BP2173 Ferredoxin, Bordetella pertussis

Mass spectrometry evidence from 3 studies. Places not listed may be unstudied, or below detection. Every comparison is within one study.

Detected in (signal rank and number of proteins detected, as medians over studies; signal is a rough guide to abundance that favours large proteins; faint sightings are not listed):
• cultured cells [rank 1000 of 1900 (2 studies, 510 to 1600)]

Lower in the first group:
• iron-depleted vs iron-replete medium, wild type, in Bordetella pertussis Tohama I cultured in Steiner-Scholte medium: quantified only in WT iron-replete (n=4)
• iron-depleted vs iron-replete medium, hfq mutant, in Bordetella pertussis Tohama I cultured in Steiner-Scholte medium: quantified only in hfq mutant iron-replete (n=4)